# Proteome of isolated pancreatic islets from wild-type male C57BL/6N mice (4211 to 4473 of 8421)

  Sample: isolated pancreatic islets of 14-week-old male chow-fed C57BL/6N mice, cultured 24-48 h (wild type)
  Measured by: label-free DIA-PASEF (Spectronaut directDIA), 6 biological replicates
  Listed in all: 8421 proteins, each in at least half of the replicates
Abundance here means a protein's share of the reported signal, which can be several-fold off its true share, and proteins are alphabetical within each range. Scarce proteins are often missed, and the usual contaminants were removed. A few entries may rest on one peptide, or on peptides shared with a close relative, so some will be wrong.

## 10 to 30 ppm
  Accs
  Adam22
  Adck1
  Akap8
  Anapc4
  Araf
  Arb2a
  Arl2
  Arln
  Armh3
  Arsk
  Atg5
  Aup1
  B9d1
  Bbs2
  Bbs7
  Bcap29
  Brd3
  Brd8
  Ca2
  Caap1
  Casp8
  Cav1
  Ccdc86
  Ccdc88a
  Cdh11
  Cdk2
  Cept1
  Cfb
  Chd8
  Ciapin1
  Cldnd1
  Clps
  Cpa4
  Cyld
  Cyp2u1
  Cyp4x1
  Dach1
  Dagla
  Dbn1
  Dcakd
  Dcun1d5
  Dhtkd1
  Dhx36
  Dido1
  Dimt1
  Dis3
  Dmac1
  Dolpp1
  Dph6
  Dync2h1
  Ebna1bp2
  Efcab11
  Elac1
  Exosc8
  Fam210a
  Fars2
  Fbxo4
  Fnip1
  Folr1
  Frk
  Fstl1
  Fuca2
  Fut8
  Gas2
  Ghr
  Gjd2
  Gnpat
  Gnpda2
  Gpatch11
  Gpr107
  Gpr89
  Gramd1a
  Gspt2
  Gtf3c1
  Gtpbp4
  Hdac4
  Herpud2
  Hikeshi
  Hltf
  Hs2st1
  Hscb
  Hycc2
  Hypk
  Ift140
  Ift74
  Il18bp
  Ilvbl
  Ints11
  Itm2c
  Itprid2
  Izumo4
  Jmjd1c
  Kdm3b
  Khnyn
  Kif5c
  Kin
  Kpna4
  Lamb1
  Lmcd1
  Lpcat1
  Lpgat1
  Lrrc1
  Lsg1
  Maco1
  Mad1l1
  Man1b1
  Map3k5
  Mapk10
  Marchf5
  Mavs
  Mcmbp
  Mcur1
  Mdm1
  Med14
  Mfsd1
  Mgp
  Mmp12
  Morc2a
  Mrpl11
  Mrpl2
  Mrpl21
  Mrpl45
  Mrpl51
  Mrpl9
  Mrps9
  Mtfp1
  Mtg1
  Mthfs
  Mtmr3
  Mtnd4
  Mvd
  Myo10
  Ncoa1
  Nfx1
  Ninj1
  Nktr
  Noa1
  Nop9
  Npc1
  Npm3
  Nudt14
  Nudt16l1
  Nudt2
  Osbpl9
  Oxld1
  Paip1
  Paox
  Parg
  Pbld2
  Pbxip1
  Pcyt2
  Pdcd7
  Pdx1
  Pex11b
  Pex19
  Pih1d1
  Pitpnc1
  Pja1
  Pkib
  Plcg1
  Plcxd3
  Plekhf1
  Plin3
  Plrg1
  Pml
  Polr2g
  Polr2i
  Ppp3ca
  Prg4
  Prkg1
  Prpf39
  Pum2
  Q8WUR0, Protein C19orf12 homolog
  Q9D7E4, UPF0449 protein C19orf25 homolog
  Qtrt2
  Rab11fip1
  Rab6b
  Rbks
  Rbm34
  Rcbtb1
  Reep2
  Rela
  Rere
  Retreg2
  Rfx5
  Rgl3
  Riok3
  Riox2
  Rnf213
  Romo1
  Rrm1
  Seh1l
  Selenos
  Setd1a
  Sgpp1
  Slc25a14
  Slc25a18
  Slc25a29
  Slc25a44
  Slc25a46
  Slc44a3
  Slc9a1
  Snx7
  Sorl1
  Sowahc
  Srpk1
  Srxn1
  Stard5
  Stat2
  Steep1
  Tab2
  Tada2a
  Tamm41
  Tatdn1
  Tbc1d10b
  Tbl3
  Tcaf1
  Tent5b
  Thada
  Tmem123
  Tmem184b
  Tmem201
  Tmem238
  Tmem35b
  Tmem63b
  Tmlhe
  Tmod1
  Tns3
  Tor2a
  Tprg1l
  Trappc2l
  Trim3
  Trmt1
  Trmt2a
  Tspan6
  Tsr1
  Tubb1
  Tut7
  Ubap2
  Ube2f
  Ube2g2
  Ubl7
  Ublcp1
  Ubp1
  Unk
  Utp14a
  Utp3
  Uxt
  Vegfa
  Vldlr
  Vps18
  Vps25
  Wars2
  Wbp4
  Wdr81
  Ypel5
  Zc3h4
  Zc3hc1
  Zfand1
  Zfyve16
  Znf800
  Znf830